== Acididesulfobacillus acetoxydans proteome under nitrate- versus sulfate-reducing growth ==

Acididesulfobacillus acetoxydans, an acidophilic sulfate reducer from acid mine drainage, can also reduce nitrate to ammonium (DNRA), although its genome encodes none of the known nitrite reductases. Cultures were adapted over many transfers to grow on glycerol with either nitrate or sulfate as the sole electron acceptor. Cells were harvested in mid-exponential phase and their soluble proteins compared. The comparison aims to find which enzymes carry out nitrite reduction and protect against nitrosative stress.

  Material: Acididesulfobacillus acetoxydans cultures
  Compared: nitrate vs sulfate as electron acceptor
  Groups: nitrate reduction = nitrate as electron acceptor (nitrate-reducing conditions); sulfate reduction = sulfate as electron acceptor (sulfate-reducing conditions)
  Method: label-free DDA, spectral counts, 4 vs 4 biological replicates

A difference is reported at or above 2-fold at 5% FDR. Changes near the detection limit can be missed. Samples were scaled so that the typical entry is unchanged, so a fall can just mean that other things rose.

Of 1825 proteins tested, 134 were higher and 119 lower in “nitrate reduction” than in “sulfate reduction”.

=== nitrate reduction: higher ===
Gene name,Protein name,Fold,Consistent replicates
hcp,Hydroxylamine reductase,54x,4/4
DEACI_4025,"Sulphite reductase, subunit A",35x,4/4
DEACI_4027,Sulfite reductase (NADPH),29x,4/4
DEACI_2562,Nitrate reductase,25x,4/4
DEACI_1722,Dimethyl sulfoxide reductase DmsA,17x,4/4
DEACI_1836,Sulfite reductase (NADPH),16x,4/4
DEACI_1355,nitrate reductase (quinone),12x,4/4
DEACI_4034,Winged helix-turn-helix DNA-binding domain protein,11x,4/4
DEACI_0221,VWA containing CoxE protein,11x,4/4
DEACI_0717,"Cytochrome C oxidase, cbb3-type, subunit III",10x,4/4
DEACI_2539,UPF0182 protein DEACI_2539,9.8x,4/4
DEACI_1323,ABC transporter,9.5x,4/4
DEACI_4105,Aldolase-type TIM barrel,8.9x,4/4
DEACI_1891,"Glycoside hydrolase/deacetylase, beta/alpha-barrel",8.5x,4/4
DEACI_3332,Transposase,7.4x,4/4
DEACI_1011,Molybdopterin oxidoreductase Fe4S4 domain protein,7.2x,4/4
DEACI_1743,Hexuronate transporter,7x,4/4
DEACI_0217,Beta-galactosidase/beta-glucuronidase,7x,4/4
DEACI_0871,glutamate formimidoyltransferase,7x,4/4
DEACI_4029,Homeodomain-like,6.8x,4/4
DEACI_2536,Exopolysaccharide biosynthesis protein,6.6x,4/4
DEACI_2916,GrpB protein,6.4x,4/4
DEACI_0863,ABC transporter,6.4x,4/4
DEACI_2538,DNA helicase II,6.3x,4/4
DEACI_2922,Uncharacterized protein,6.2x,4/4
DEACI_2574,Precorrin-2 C(20)-methyltransferase domain protein,6.1x,4/4
DEACI_0616,Glutamate/leucine/phenylalanine/valine dehydrogenase signature,6x,4/4
DEACI_0593,ABC transporter periplasmic binding domain protein,5.9x,4/4
DEACI_0807,"Alpha-1,4 glucan phosphorylase",5.6x,4/4
DEACI_1470,Glutamate dehydrogenase,5.4x,4/4
DEACI_0274,Zinc- or iron-chelating domain containing protein,5.3x,4/4
DEACI_3319,Periplasmic dipeptide transport protein,5.2x,4/4
DEACI_0191,Glycosyltransferase RgtA/B/C/D-like domain-containing protein,5.2x,4/4
DEACI_0086,Penicillin binding protein transpeptidase domain,5.1x,4/4
DEACI_1007,CheY-like superfamily,5.1x,4/4
DEACI_1731,Pyridoxal 5'-phosphate synthase,5x,4/4
DEACI_0588,ABC transporter periplasmic binding domain protein,5x,4/4
DEACI_2053,Flagellin,4.6x,4/4
DEACI_2444,Arginine utilization regulatory protein RocR,4.5x,4/4
DEACI_2530,succinate dehydrogenase,4.5x,4/4
DEACI_2983,Uncharacterized protein,4.4x,4/4
DEACI_2036,4Fe4S-binding SPASM domain protein,4.2x,4/4
DEACI_0455,HTH-type transcriptional regulator CysL,4.2x,4/4
DEACI_1563,NlpC/P60 family,4.1x,4/4
DEACI_0365,Metallophosphoesterase,4.1x,4/4
DEACI_0594,"Bacterial extracellular solute-binding protein, family 5, conserved site",4x,4/4
DEACI_1552,DsrE/DsrF-like family,3.9x,4/4
DEACI_1551,Ferredoxin,3.9x,4/4
hutU,Urocanate hydratase,3.9x,4/4
DEACI_2528,RNA polymerase sigma factor 54 interaction domain protein,3.9x,4/4
DEACI_1058,Copper-exporting P-type ATPase,3.9x,4/4
DEACI_4043,Beta-lactamase superfamily domain protein,3.8x,4/4
DEACI_1973,"Bacterial regulatory s, gntR protein",3.8x,4/4
DEACI_1122,NAD dependent epimerase/dehydratase family,3.7x,4/4
DEACI_0057,Penicillin binding protein transpeptidase domain,3.7x,4/4
selA,L-seryl-tRNA(Sec) selenium transferase,3.6x,4/4
DEACI_0522,FCD domain protein,3.6x,4/4
DEACI_0589,ABC transporter,3.5x,4/4
glgC,Glucose-1-phosphate adenylyltransferase,3.5x,4/4
DEACI_0897,Antirepressor regulating drug resistance protein,3.4x,4/4
DEACI_0267,Flagellum-specific ATP synthase,3.4x,4/4
DEACI_0893,Abasic site processing protein,3.4x,4/4
DEACI_2070,CoA-substrate-specific enzyme activase domain protein,3.3x,4/4
DEACI_2438,Peptidase M20,3.2x,4/4
prfB,Peptide chain release factor 2,3.2x,4/4
dnaG,DNA primase,3.2x,4/4
DEACI_0021,PAPS reductase/FAD synthetase protein,3.2x,4/4
DEACI_2861,ATP-grasp 4 super protein,3.2x,4/4
prs,Ribose-phosphate pyrophosphokinase,3.1x,4/4
DEACI_0518,Lipoteichoic acid synthase-like,3.1x,4/4
DEACI_4041,Bacterial extracellular solute-binding protein,3.1x,4/4
moaA,"GTP 3',8-cyclase",3x,4/4
DEACI_1600,"Succinyl-CoA synthetase, alpha subunit",3x,4/4
DEACI_4028,ABC transporter,3x,4/4
DEACI_0139,MarR-type HTH domain protein,3x,4/4
aroB,3-dehydroquinate synthase,3x,4/4
DEACI_2080,DegT/DnrJ/EryC1/StrS aminotransferase family,2.9x,4/4
DEACI_2085,UDP-glucose 4-epimerase,2.9x,4/4
DEACI_1287,"Putative pyruvate, phosphate dikinase regulatory protein",2.9x,4/4
DEACI_1494,UPF0297 protein DEACI_1494,2.8x,4/4
DEACI_1854,AMP-dependent synthetase/ligase,2.7x,4/4
DEACI_1382,Glutathione-binding protein GsiB,2.7x,4/4
DEACI_1116,Acyl-CoA dehydrogenase,2.7x,4/4
DEACI_0125,Fumarate hydratase,2.7x,4/4
DEACI_1878,Helicase SWF/SNF-related protein,2.7x,4/4
buk,Probable butyrate kinase,2.6x,4/4
DEACI_1302,2Fe-2S ferredoxin-type iron-sulfur binding domain protein,2.6x,4/4
asnS,Asparagine--tRNA ligase,2.6x,4/4
DEACI_0022,BREX system P-loop protein BrxC,2.6x,4/4
DEACI_1643,2-aminoethylphosphonate-pyruvate transaminase,2.6x,4/4
DEACI_2612,Cystathionine beta-lyase protein involved in aluminum resistance,2.5x,4/4
DEACI_0080,Lactose synthase/undecaprenyldiphospho-muramoylpentapeptide beta-N-acetylglucosaminyltransferase,2.5x,4/4
DEACI_1723,"4Fe-4S ferredoxin-type, iron-sulphur binding domain protein",2.4x,4/4
DEACI_0679,HTH-type transcriptional regulator CysL,2.4x,4/4
secA,Protein translocase subunit SecA,2.3x,4/4
DEACI_2421,Coenzyme PQQ synthesis protein E,2.3x,4/4
DEACI_0201,GDP-6-deoxy-D-mannose reductase,2.3x,4/4
cinA,Putative competence-damage inducible protein,2.2x,4/4
DEACI_0178,Bacterial extracellular solute-binding protein,2.2x,4/4
DEACI_1927,Histidine phosphatase superfamily,2.2x,4/4
glgA,Glycogen synthase,2.2x,4/4
DEACI_0452,Beta sliding clamp,2.2x,4/4
DEACI_2812,Threonine aldolase,2.2x,4/4
mreB,Cell shape-determining protein MreB,2.2x,4/4
DEACI_0924,Desulfoferrodoxin,2.2x,4/4
secD,Protein translocase subunit SecD,2.2x,4/4
DEACI_2033,Thioredoxin reductase,2.1x,4/4
rex,Redox-sensing transcriptional repressor Rex,2.1x,4/4
mtaD,5-methylthioadenosine/S-adenosylhomocysteine deaminase,2.1x,4/4
DEACI_0636,Polymerase beta nucleotidyltransferase domain-containing protein,2.1x,4/4
DEACI_0297,"Selenate reductase, YgfK subunit",2.1x,4/4
pheS,Phenylalanine--tRNA ligase alpha subunit,2x,4/4
DEACI_2419,Mycofactocin maturase MftC,2x,4/4

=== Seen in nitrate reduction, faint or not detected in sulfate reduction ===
Gene,Name,Replicates detected
DEACI_0711,Cytochrome-c oxidase,4/4
DEACI_4026,"Cytochrome-c3 hydrogenase, gamma subunit",4/4
DEACI_0772,Cupin domain protein,4/4
DEACI_0712,Uncharacterized protein,4/4
DEACI_2560,"Dissimilatory sulfite reductase (Desulfoviridin), alpha/beta subunit",4/4
DEACI_0719,Cytochrome b6,4/4
DEACI_0716,YtkA-like,4/4
DEACI_0418,ABC transporter,4/4
DEACI_0713,Parallel beta-helix repeat (Two copies),4/4
DEACI_1946,Phosphate propanoyltransferase,4/4
hutH,Histidine ammonia-lyase,4/4
mltG,Endolytic murein transglycosylase,4/4
murT,Lipid II isoglutaminyl synthase (glutamine-hydrolyzing) subunit MurT,4/4
DEACI_0832,16S rRNA (cytosine(967)-C(5))-methyltransferase,4/4
xseA,Exodeoxyribonuclease 7 large subunit,4/4
rimM,Ribosome maturation factor RimM,4/4
DEACI_0694,"NTP pyrophosphohydrolase MazG, putative catalytic core",4/4
DEACI_1336,histidine kinase,4/4
DEACI_1541,Competence protein A,4/4
rnhA,Ribonuclease H,4/4
DEACI_2357,HD/PDEase domain protein,4/4

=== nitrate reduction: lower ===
Gene name,Protein name,Fold,Consistent replicates
DEACI_0572,Uncharacterized protein,82x,4/4
DEACI_4127,"Dihydroprymidine dehydrogenase domain II, 4Fe-4S cluster",71x,4/4
DEACI_4123,"Cytochrome-c3 hydrogenase, gamma subunit",44x,4/4
DEACI_1018,Universal stress protein,34x,4/4
DEACI_4126,"Methyl-viologen-reducing hydrogenase, delta subunit",34x,4/4
DEACI_4125,"4Fe-4S ferredoxin-type, iron-sulphur binding domain protein",28x,4/4
DEACI_4124,"4Fe-4S ferredoxin-type, iron-sulphur binding domain protein",26x,4/4
DEACI_4128,"4Fe-4S ferredoxin, iron-sulphur binding, conserved site",15x,4/4
DEACI_4024,"Small, acid-soluble spore proteins, alpha/beta type",12x,4/4
sat,Sulfate adenylyltransferase,12x,4/4
rplF,Large ribosomal subunit protein uL6,11x,4/4
hisG,ATP phosphoribosyltransferase,8.7x,4/4
DEACI_4132,DsrC-like domain protein,7.9x,4/4
DEACI_4130,RNA polymerase sigma factor 54 interaction domain protein,7.8x,4/4
DEACI_0825,Phenylacetate-coenzyme A ligase,7.1x,4/4
DEACI_4129,DsrC-like domain protein,6.7x,4/4
DEACI_0465,Adenylyl-sulfate reductase,6.5x,4/4
DEACI_0459,Electron transfer flavoprotein subunit beta,6.3x,4/4
DEACI_1328,"Uncharacterized ArCR, COG2043",6.3x,4/4
DEACI_0456,CoB--CoM heterodisulfide reductase iron-sulfur subunit A 2,6.1x,4/4
DEACI_1265,Cobalamin (Vitamin B12)-binding domain protein,6.1x,4/4
rplW,Large ribosomal subunit protein uL23,5.9x,4/4
DEACI_0349,Molybdopterin oxidoreductase Fe4S4 domain protein,5.9x,4/4
nuoI,NADH-quinone oxidoreductase subunit I,5.9x,4/4
rplV,Large ribosomal subunit protein uL22,5.3x,4/4
DEACI_1936,Uncharacterized protein,5.3x,4/4
DEACI_0271,HTH domain of SpoOJ/ParA/ParB/RepB protein,5.2x,4/4
DEACI_4121,CobQ/CobB/MinD/ParA nucleotide binding domain protein,4.8x,4/4
DEACI_0458,"4Fe-4S ferredoxin-type, iron-sulphur binding domain protein",4.8x,4/4
DEACI_0460,Electron transfer flavoprotein subunit alpha,4.7x,4/4
DEACI_1462,DGC,4.6x,4/4
DEACI_1106,GrpB/Dephospho-CoA kinase,4.6x,4/4
DEACI_4111,Aldolase-type TIM barrel,4.3x,4/4
DEACI_4120,Dinitrogenase iron-molybdenum cofactor,4.3x,4/4
argJ,Arginine biosynthesis bifunctional protein ArgJ,4.2x,4/4
serC,Phosphoserine aminotransferase,4.1x,4/4
DEACI_1424,Cobalamin (Vitamin B12)-binding domain protein,4.1x,4/4
DEACI_0834,Ferredoxin hydrogenase,4x,4/4
DEACI_0207,4-hydroxybutyryl-CoA dehydratase/vinylacetyl-CoA-Delta-isomerase,4x,4/4
atpH,ATP synthase subunit delta,4x,4/4
DEACI_3800,Fumarate reductase/succinate dehydrogenase flavoprotein domain protein,4x,4/4
DEACI_1091,NADH-dependent phenylglyoxylate dehydrogenase subunit epsilon,4x,4/4
DEACI_0457,CoB--CoM heterodisulfide reductase 1 iron-sulfur subunit A,4x,4/4
rpsT,Small ribosomal subunit protein bS20,3.9x,4/4
DEACI_0974,"Dipicolinic acid synthetase, subunit B",3.9x,4/4
DEACI_0144,"Control of competence regulator ComK, YlbF/YmcA",3.8x,4/4
DEACI_1278,Methyltransferase,3.8x,4/4
DEACI_0272,D-3-phosphoglycerate dehydrogenase,3.8x,4/4
DEACI_1279,Aldehyde ferredoxin oxidoreductase,3.8x,4/4
DEACI_2467,Cupin 2 conserved barrel domain protein,3.7x,4/4
DEACI_1737,3-sulfolactaldehyde dehydrogenase,3.6x,4/4
DEACI_2905,"Transcriptional regulator, AbrB",3.6x,4/4
DEACI_1028,Dinitrogenase iron-molybdenum cofactor,3.6x,4/4
rplT,Large ribosomal subunit protein bL20,3.5x,4/4
rplI,Large ribosomal subunit protein bL9,3.4x,4/4
DEACI_0668,Sulfite reductase (NADPH),3.4x,4/4
hisI,Histidine biosynthesis bifunctional protein HisIE,3.4x,4/4
DEACI_1412,Aldehyde ferredoxin oxidoreductase,3.4x,4/4
DEACI_2839,DNA topoisomerase (ATP-hydrolyzing),3.3x,4/4
ilvE,Branched-chain-amino-acid aminotransferase,3.3x,4/4
frr,Ribosome-recycling factor,3.2x,4/4
rpsH,Small ribosomal subunit protein uS8,3.2x,4/4
rplQ,Large ribosomal subunit protein bL17,3.2x,4/4
DEACI_0461,CoB--CoM heterodisulfide reductase iron-sulfur subunit D,3.2x,4/4
DEACI_0670,MarR-type HTH domain,3.2x,4/4
DEACI_0506,Tat-linked quality control protein TatD,3.1x,4/4
rpsE,Small ribosomal subunit protein uS5,3x,4/4
DEACI_1945,3-hydroxyacyl-CoA dehydrogenase type-2,3x,4/4
DEACI_4112,Heavy-metal chelation domain protein,3x,4/4
DEACI_0585,Bacterial capsule synthesis protein PGA_cap YfkN,2.9x,4/4
DEACI_2519,Beta-defensin antibiotic antimicrobial defensin beta signal defensin bd-32 defb-32,2.9x,4/4
leuC,3-isopropylmalate dehydratase large subunit,2.9x,4/4
rpsJ,Small ribosomal subunit protein uS10,2.9x,4/4
greA,Transcription elongation factor GreA,2.9x,4/4
DEACI_2402,Ferritin-related protein,2.8x,4/4
leuB,3-isopropylmalate dehydrogenase,2.8x,4/4
rpsL,Small ribosomal subunit protein uS12,2.8x,4/4
hisD,Histidinol dehydrogenase,2.8x,4/4
rpmI,Large ribosomal subunit protein bL35,2.8x,4/4
hisB,Imidazoleglycerol-phosphate dehydratase,2.7x,4/4
DEACI_0677,DsrC-like domain,2.7x,4/4
DEACI_0703,YvlB/LiaX N-terminal domain-containing protein,2.7x,4/4
DEACI_1417,Molybdopterin molybdenumtransferase,2.7x,4/4
rplB,Large ribosomal subunit protein uL2,2.7x,4/4
DEACI_1268,Trimethylamine methyltransferase MttB,2.6x,4/4
DEACI_1092,Carbon monoxide dehydrogenase,2.6x,4/4
DEACI_0550,"Small acid-soluble spore protein, alpha/beta-type, conserved site",2.6x,4/4
rplX,Large ribosomal subunit protein uL24,2.6x,4/4
rpsO,Small ribosomal subunit protein uS15,2.6x,4/4
leuA,2-isopropylmalate synthase,2.6x,4/4
DEACI_2360,Acetolactate synthase,2.6x,4/4
rplU,Large ribosomal subunit protein bL21,2.5x,4/4
DEACI_0503,"Phage shock protein, PspC, N-terminal",2.5x,4/4
atpA,ATP synthase subunit alpha,2.5x,4/4
DEACI_2816,Coenzyme A disulfide reductase,2.5x,4/4
DEACI_1276,Aldehyde dehydrogenase family,2.5x,4/4
atpG,ATP synthase gamma chain,2.5x,4/4
rplO,Large ribosomal subunit protein uL15,2.4x,4/4
ilvC,Ketol-acid reductoisomerase (NADP(+)),2.4x,4/4
DEACI_1266,Trimethylamine methyltransferase MttB,2.4x,4/4
atpD,ATP synthase subunit beta,2.4x,4/4
rplM,Large ribosomal subunit protein uL13,2.4x,4/4
sucD,Succinate--CoA ligase,2.3x,4/4
atpF,ATP synthase subunit b,2.3x,4/4
tyrS,Tyrosine--tRNA ligase,2.3x,4/4
DEACI_2483,Uncharacterized protein,2.2x,4/4
rplR,Large ribosomal subunit protein uL18,2.2x,4/4
rpsS,Small ribosomal subunit protein uS19,2.2x,4/4
DEACI_0833,Ferredoxin hydrogenase,2.2x,4/4
rpsU,Small ribosomal subunit protein bS21,2.2x,4/4
sucC,Succinate--CoA ligase,2.1x,4/4
dnaJ,Chaperone protein DnaJ,2.1x,4/4
DEACI_2541,Electron transfer flavoprotein small subunit,2x,4/4
DEACI_1059,Heavy-metal-associated domain,2x,4/4
rplK,Large ribosomal subunit protein uL11,2x,4/4
rpsI,Small ribosomal subunit protein uS9,2x,4/4
DEACI_1429,Pterin binding enzyme,2x,4/4
acsA,Acetyl-coenzyme A synthetase,2x,4/4

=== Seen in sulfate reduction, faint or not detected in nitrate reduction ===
Gene,Protein name,Replicates detected
DEACI_4117,DUF5320 domain-containing protein,4/4

The strongest increases under nitrate are the hybrid-cluster protein Hcp (hydroxylamine reductase) and the subunits of an anaerobic sulfite reductase (DEACI_4025–4027). Also up are the Nar nitrate reductase, the nitrate/nitrite transporter DEACI_1355 and the siroheme nitrite/sulfite reductase-like protein DEACI_1836; the last is a proposed candidate for the missing nitrite-reduction step. Proteins of the DEACI_0711–0719 operon appear only under nitrate or rise strongly. This operon encodes the nitrous oxide reductase NosZ and a cytochrome bc complex, although the automated annotations call some of them oxidase subunits. The proteins that fall include Sat, adenylyl-sulfate reductase and a hydrogenase/iron-sulfur protein cluster (DEACI_4123–4128), with a modest overall decrease in ribosomal proteins.